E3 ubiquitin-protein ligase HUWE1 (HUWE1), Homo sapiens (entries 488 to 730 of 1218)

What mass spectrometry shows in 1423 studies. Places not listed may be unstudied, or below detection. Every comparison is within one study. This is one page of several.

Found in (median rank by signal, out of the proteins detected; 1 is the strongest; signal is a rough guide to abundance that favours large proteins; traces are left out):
CD4+ T cells | no. 1100 of 5200 (4 studies, 690 to 2700)
liver endothelial cells | no. 1400 of 8400 (1 study)
cardiac endothelial cells | no. 1400 of 8400 (1 study)
OE33 cells | no. 1000 of 4600 (2 studies, 440 to 1600)
Ramos cells | no. 1000 of 4500 (5 studies, 440 to 1800)
mature monocyte-derived dendritic cells | no. 920 of 3800 (1 study)
BT-20 cells | no. 1200 of 6000 (2 studies, 260 to 2100)
intestine | no. 760 of 2600 (1 study)
H1975 cells | no. 830 of 3000 (1 study)
neural progenitor cells | no. 950 of 4000 (6 studies, 310 to 1900)
regulatory T cells | no. 840 of 3100 (1 study)
motor cortex | no. 840 of 3000 (1 study)
pancreatic β-like cell spheroids | no. 740 of 2400 (1 study)
H1299 cells | no. 1300 of 7300 (3 studies, 1100 to 2400)
K562 cells | no. 1200 of 5900 (23 studies, middle half 490 to 1600)
monocyte-derived mature dendritic cells (Homo sapiens with Human alphaherpesvirus 2) | no. 940 of 3900 (1 study)
luminal progenitor cells | no. 1200 of 5800 (1 study)
OVCAR-8 cells | no. 1200 of 6000 (3 studies, 180 to 1500)
coronary artery smooth muscle cells | no. 920 of 3600 (2 studies, 920 to 930)
conventional CD4+ T cells | no. 840 of 3000 (1 study)
BeWo b30 cells | no. 980 of 4000 (1 study)
Flp-In 293 cells | no. 1300 of 7700 (1 study)
H441 cells | no. 1400 of 7700 (2 studies, 1200 to 1500)
breast | no. 1000 of 4200 (4 studies, 290 to 1300)
breast cell lines | no. 750 of 2300 (1 study)
C1R cells | no. 740 of 2200 (1 study)
adipocytes | no. 950 of 3700 (2 studies, 200 to 1700)
IGROV1 cells | no. 1100 of 5200 (1 study)
myospheres | no. 780 of 2500 (1 study)
OCI cells | no. 840 of 2900 (1 study)
anterior lens capsule | no. 1200 of 5500 (1 study)
skull bone marrow | no. 1000 of 4300 (1 study)
skin dermal-epidermal junction | no. 480 of 920 (1 study)
heart left ventricle | no. 880 of 3100 (5 studies, 330 to 1600)
prostate cancer organoids | no. 1300 of 7100 (1 study)
lung adenocarcinoma cells | no. 1300 of 7100 (2 studies, 510 to 2200)
OPM-2 cells | no. 1400 of 8100 (1 study)
breast tumor | no. 970 of 3700 (8 studies, middle half 740 to 1400)
OVCAR-3 cells | no. 1400 of 7300 (3 studies, 1100 to 1700)
Flp-In T-REx 293 cells | no. 1500 of 8300 (1 study)
iPSC-derived endothelial cells | no. 1300 of 6700 (1 study)
RT-112 cells | no. 820 of 2600 (2 studies, 180 to 1400)
craniopharyngioma | no. 970 of 3600 (1 study)
SK-MEL-28 cells | no. 1400 of 7000 (2 studies, 540 to 2200)
HEK293A cells | no. 1100 of 4400 (1 study)
bone marrow plasma cells | no. 1100 of 4900 (2 studies, 130 to 2200)
EA.hy926 cells | no. 1400 of 7900 (2 studies, 1300 to 1600)
B cells | no. 1100 of 4900 (2 studies, 320 to 2000)
colon goblet cells | no. 1400 of 6800 (1 study)
amnion | no. 760 of 2100 (1 study)
brain organoids (Homo sapiens with Oropouche virus) | no. 1200 of 5200 (1 study)
dermal fibroblasts | no. 1200 of 5300 (10 studies, middle half 670 to 1400)
OE19 cells | no. 940 of 3200 (1 study)
endothelial colony forming cells | no. 1500 of 8300 (1 study)
iPSC-derived cardiomyocytes | no. 1100 of 4600 (8 studies, middle half 760 to 1400)
subcutaneous adipose tissue | no. 1000 of 3900 (3 studies, 750 to 2300)
MIA PaCa-2 cells | no. 1200 of 5100 (13 studies, middle half 600 to 1800)
endometrium | no. 1100 of 4000 (1 study)
skin | no. 980 of 3400 (9 studies, middle half 860 to 1300)
astrocytes | no. 1100 of 4000 (3 studies, 660 to 1400)
HFF-1 cells | no. 1100 of 4700 (4 studies, 610 to 1600)
CD3+ T cells | no. 940 of 3100 (1 study)
OVSAHO cells | no. 1200 of 5000 (1 study)
LS174T cells | no. 1200 of 4700 (2 studies, 760 to 1600)
sperm | no. 1100 of 4000 (7 studies, 130 to 2400)
ReN-derived astrocytes | no. 820 of 2300 (1 study)
high-grade glioma | no. 1000 of 3500 (2 studies, 610 to 1400)
ECRF24 cells | no. 980 of 3300 (1 study)
macrophages | no. 1000 of 3600 (2 studies, 760 to 1300)
brain | no. 1100 of 4500 (4 studies, 530 to 1600)
cholangiocytes | no. 1500 of 7500 (1 study)
3D bone model | no. 1000 of 3300 (1 study)
lung | no. 1100 of 4000 (8 studies, middle half 820 to 1700)
LP-1 cells | no. 1600 of 8100 (1 study)
AML cells | no. 1300 of 5800 (4 studies, 170 to 1700)
skeletal muscle organoids | no. 530 of 920 (1 study)
HT-1080 cells | no. 1200 of 4600 (4 studies, 420 to 2200)
HEL cells | no. 1300 of 5500 (1 study)
T cells | no. 1100 of 3900 (6 studies, 410 to 1700)
cerebellar cortex | no. 490 of 790 (1 study)
pancreatic ductal adenocarcinoma cells | no. 670 of 1400 (1 study)
143B cells | no. 1200 of 4500 (1 study)
neuroblastoma cells | no. 930 of 2700 (2 studies, 820 to 1000)
SK-N-SH cells (Homo sapiens with West Nile virus) | no. 1000 of 3200 (1 study)
adipose tissue mast cells | no. 980 of 3000 (1 study)
cerebellum | no. 1100 of 3700 (5 studies, 200 to 1700)
podocytes | no. 930 of 2700 (2 studies, 780 to 1100)
JSQ-3 cells | no. 1000 of 3300 (1 study)
honeycomb cyst airway | no. 1100 of 3500 (1 study)
BLM cells | no. 1600 of 7700 (1 study)
NP/inner annulus fibrosus | no. 570 of 990 (1 study)
WM-266-4 cells | no. 900 of 2500 (1 study)
differentiated neurons | no. 1000 of 3200 (1 study)
SK-N-SH cells | no. 1000 of 3300 (1 study)
pancreatic tumor | no. 1300 of 5100 (4 studies, 540 to 1600)
Caki-1 cells | no. 860 of 2200 (3 studies, 600 to 1100)
right ventricle myocardium | no. 940 of 2600 (1 study)
A431 cells | no. 1400 of 6200 (4 studies, 920 to 2400)
monocytes (Homo sapiens with Zika virus) | no. 980 of 2800 (1 study)
ACHN cells | no. 1100 of 3400 (1 study)
placenta | no. 740 of 1600 (1 study)
A2780 cells | no. 1600 of 7300 (3 studies, 1400 to 1600)
dermis | no. 930 of 2500 (2 studies, 380 to 1500)
iPSC-derived astrocytes | no. 1500 of 6800 (4 studies, 1300 to 2200)
HepaRG cells | no. 870 of 2200 (3 studies, 460 to 980)
thymus | no. 1000 of 3100 (1 study)
OV81.2 cells | no. 1600 of 7200 (1 study)
bone marrow leukemic blasts | no. 870 of 2200 (1 study)
SQ20B cells | no. 1100 of 3200 (1 study)
left ventricle myocardium | no. 970 of 2700 (1 study)
NCH82 cells | no. 960 of 2600 (1 study)
esophagus | no. 1100 of 3400 (5 studies, 470 to 1400)
medial ganglionic eminence | no. 520 of 760 (1 study)
ES-2 cells | no. 1300 of 4800 (1 study)
intestinal organoid monolayers (Homo sapiens with microbial community) | no. 1500 of 6300 (1 study)
T24 cells | no. 1300 of 4400 (4 studies, 880 to 1500)
HCT-15 cells | no. 1400 of 5400 (1 study)
liver metastasis | no. 1600 of 7000 (1 study)
aortic smooth muscle cells | no. 1400 of 5300 (1 study)
blood neutrophils | no. 1200 of 3900 (8 studies, middle half 860 to 1500)
SK-MEL-147 cells | no. 1700 of 8000 (1 study)
SeAx cells | no. 1100 of 3500 (1 study)
KM12SM cells | no. 1600 of 6700 (1 study)
substantia nigra | no. 1400 of 5000 (2 studies, 1300 to 1400)
monocyte-derived macrophages | no. 1400 of 5700 (7 studies, 950 to 3800)
Huh1 cells | no. 1500 of 5900 (2 studies, 160 to 2800)
HepG2 cells | no. 1500 of 5800 (21 studies, middle half 830 to 2100)
dentate gyrus | no. 1300 of 4900 (1 study)
HMC3 cells | no. 1700 of 8100 (2 studies, 890 to 2600)
H1792 cells | no. 1000 of 2900 (1 study)
menstrual blood-derived mesenchymal stem cells | no. 690 of 1300 (1 study)
metastatic pancreatic ductal adenocarcinoma tumor | no. 1600 of 7000 (1 study)
lateral ganglionic eminence | no. 540 of 770 (1 study)
JHOC-5 cells | no. 1600 of 6900 (2 studies, 1300 to 2000)
fibroblasts | no. 1500 of 5700 (6 studies, 260 to 2300)
cerebellar white matter | no. 590 of 890 (1 study)
thyroid gland | no. 1300 of 4100 (2 studies, 960 to 1600)
KGN cells | no. 1300 of 4100 (3 studies, 510 to 1400)
SK-N-SH cells (Homo sapiens with Japanese encephalitis virus) | no. 1100 of 3200 (1 study)
limbal epithelial stem cells | no. 1300 of 4100 (1 study)
22Rv1 cells | no. 1400 of 5100 (9 studies, middle half 570 to 1700)
KM12C cells | no. 1600 of 6800 (1 study)
adrenal medulla | no. 990 of 2400 (1 study)
CD8+ T cells | no. 1100 of 2800 (2 studies, 940 to 1200)
skin mast cells | no. 1100 of 2900 (1 study)
N/TERT-1 keratinocytes | no. 1700 of 6900 (1 study)
colon organoids | no. 1200 of 3300 (3 studies, 87 to 1200)
nasal epithelium ALI culture | no. 1300 of 4300 (1 study)
kidney organoids | no. 1300 of 3800 (2 studies, 1200 to 1300)
SU-DIPGXIII cells | no. 1000 of 2600 (1 study)
MNT-1 cells | no. 1600 of 5800 (2 studies, 1200 to 1900)
CD8+ CAR-T cells | no. 1600 of 6400 (1 study)
SK-MEL-239 cells | no. 1400 of 4700 (1 study)
coronary artery endothelial cells | no. 1300 of 3900 (4 studies, 660 to 2800)
dorsolateral prefrontal cortex | no. 1100 of 2800 (1 study)
786-O cells | no. 900 of 1900 (2 studies, 660 to 1100)
frontal cortex | no. 1300 of 3900 (4 studies, 310 to 1700)
carotid artery | no. 960 of 2200 (1 study)
nasal epithelium ALI culture (Homo sapiens with Severe acute respiratory syndrome coronavirus 2) | no. 1400 of 4300 (1 study)
visceral adipose tissue | no. 1000 of 2400 (2 studies, 830 to 1200)
HMy2.C1R cells | no. 1800 of 7700 (1 study)
jejunal enteroids | no. 1700 of 6700 (1 study)
HPDE cells | no. 1000 of 2500 (1 study)
keratinocytes | no. 1300 of 4000 (5 studies, 740 to 1900)
diffuse intrinsic pontine glioma cells | no. 1100 of 2600 (1 study)
neuroepithelial stem cells | no. 1200 of 3200 (1 study)
VCaP cells | no. 1700 of 6300 (2 studies, 630 to 2700)
placental villi (Homo sapiens with Zika virus) | no. 1200 of 3200 (1 study)
iPSC-derived dopaminergic neurons | no. 2000 of 8800 (1 study)
placental villi | no. 1200 of 3200 (1 study)
glomeruli | no. 1300 of 3800 (2 studies, 830 to 1800)
H460 cells | no. 1500 of 4800 (2 studies, 900 to 2100)
pelvis | no. 1600 of 5400 (1 study)
temporal artery | no. 1400 of 4200 (1 study)
brown adipocytes | no. 1200 of 3100 (1 study)
NBL-S cells | no. 1400 of 3900 (1 study)
pheochromocytoma cells | no. 1300 of 3600 (1 study)
CD4+ CAR-T cells | no. 1600 of 5100 (1 study)
kidney | no. 1400 of 3900 (5 studies, 330 to 2300)
umbilical cord blood | no. 1000 of 2200 (1 study)
skin-derived mast cells | no. 1400 of 4100 (1 study)
RH36 cells | no. 1400 of 4300 (1 study)
monocyte-derived mature dendritic cells (Homo sapiens with Human alphaherpesvirus 1) | no. 1400 of 3900 (1 study)
VL-17A cells | no. 1700 of 6100 (1 study)
monocytes | no. 1200 of 2900 (4 studies, 800 to 1400)
Caki-2 cells | no. 1300 of 3300 (1 study)
HFF-1 cells (Homo sapiens with Monkeypox virus) | no. 1200 of 3000 (1 study)
pancreatic tumor epithelium | no. 1200 of 3200 (1 study)
esophageal epithelium | no. 1100 of 2500 (1 study)
C-28/I2 cells | no. 1400 of 3800 (1 study)
low-density neutrophils | no. 1300 of 3200 (1 study)
dermal interstitial fluid | no. 800 of 1300 (1 study)
THP-1 cells (Homo sapiens with Mycobacterium marinum) | no. 1200 of 3100 (1 study)
AMO-1 cells | no. 1400 of 3900 (2 studies, 1300 to 1600)
transplanted colon organoids | no. 1500 of 4700 (1 study)
HD-MB03 cells | no. 1500 of 4300 (2 studies, 1300 to 1700)
vertebra | no. 1700 of 5700 (1 study)
H1688 cells | no. 1100 of 2200 (1 study)
skin organoid epidermis | no. 1900 of 7100 (1 study)
temporal cortex | no. 1600 of 4800 (2 studies, 1400 to 1800)
adrenal gland | no. 1800 of 6300 (3 studies, 1500 to 1900)
prostate | no. 1200 of 2500 (3 studies, 690 to 1200)
hepatocytes | no. 1400 of 3500 (7 studies, 1100 to 2900)
BEAS-2B cells | no. 1200 of 2600 (3 studies, 620 to 1600)
germinal vesicle oocytes | no. 1800 of 6000 (1 study)
SK-MEL-2 cells | no. 1900 of 6600 (1 study)
cardiac microtissue | no. 1300 of 3300 (1 study)
thyroid | no. 1000 of 1900 (1 study)
tonsil | no. 1700 of 5000 (1 study)
intermediate monocytes | no. 1500 of 4100 (1 study)
BE(2)-C cells | no. 1700 of 5400 (2 studies, 1300 to 2200)
olfactory mucosa | no. 1400 of 3300 (1 study)
IMR-32 cells | no. 1300 of 3200 (1 study)
NLF cells | no. 1400 of 3600 (1 study)
bronchoalveolar lavage fluid | no. 1600 of 4600 (1 study)
liver | no. 1700 of 4800 (17 studies, middle half 1000 to 2700)
left ventricle | no. 1700 of 5000 (5 studies, 980 to 2100)
ileum | no. 1400 of 3500 (1 study)
exocrine pancreas | no. 1800 of 5800 (2 studies, 1400 to 2300)
skull | no. 1600 of 4200 (2 studies, 1400 to 1800)
LUHMES cells | no. 1700 of 4700 (2 studies, 1500 to 1800)
exocrine pancreas parenchyma | no. 1200 of 2500 (1 study)
telencephalic organoids | no. 1900 of 5900 (1 study)
colorectal adenoma | no. 1800 of 5200 (2 studies, 1600 to 1900)
NUGC-4 cells | no. 1200 of 2300 (1 study)
monocyte-derived dendritic cells | no. 1100 of 2100 (1 study)
chronic lymphocytic leukemia cells | no. 1600 of 4000 (2 studies, 1200 to 1900)
BT40 cells | no. 1700 of 4600 (1 study)
cultured adipocytes | no. 1900 of 6000 (1 study)
EGI-1 cells | no. 1900 of 5800 (1 study)
patient-derived glioblastoma cells | no. 1600 of 4100 (1 study)
mobilized peripheral blood CD34+ cells | no. 2300 of 8300 (1 study)
olfactory bulb | no. 1400 of 3000 (2 studies, 1300 to 1400)
distal colon | no. 1000 of 1600 (1 study)
neurons | no. 1900 of 5800 (1 study)
intrahepatic cholangiocarcinoma cell lines | no. 1300 of 2700 (1 study)
occipital cortex | no. 1600 of 3800 (1 study)
proximal colon | no. 1000 of 1600 (1 study)
glomerulus | no. 1100 of 1900 (3 studies, 890 to 1600)
heart | no. 1300 of 2800 (3 studies, 1200 to 2000)
ovary | no. 1500 of 3600 (2 studies, 1500 to 1600)
oral squamous cell carcinoma | no. 1700 of 4600 (1 study)
KURAMOCHI cells | no. 1800 of 5100 (1 study)